Title: Small molecules in microbial growth swabbed from wetted, naturally inoculated wood coupons

Coupons of 30 wood species were left to pick up microbes from the environment, then wetted and held at high humidity for several weeks. The surface growth that developed was swabbed and analysed by reverse phase liquid chromatography with tandem mass spectrometry. Compounds were named by matching fragment spectra to reference libraries, and the swabs from all wood species are pooled here.

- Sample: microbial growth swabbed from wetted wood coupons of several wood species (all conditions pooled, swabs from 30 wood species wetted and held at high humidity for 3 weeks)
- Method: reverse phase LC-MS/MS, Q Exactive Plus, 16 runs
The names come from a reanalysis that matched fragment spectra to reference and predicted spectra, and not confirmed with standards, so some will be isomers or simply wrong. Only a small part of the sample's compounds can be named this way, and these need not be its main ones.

molecule	runs_seen_in
Glutamic acid	14/16
Fonsecin	11/16
Glutamine	11/16
Citric acid	5/16
Arginine	4/16
Azelaic acid	3/16
Berkedrimane B	2/16
Pyrophen	2/16

Fonsecin and pyrophen are known secondary metabolites of Aspergillus species, and berkedrimane B is a drimane sesquiterpenoid described from a Penicillium. Both genera belong to the Aspergillaceae, the fungal family that dominated these surfaces. All names are putative library matches, and the list mixes material from many wood species.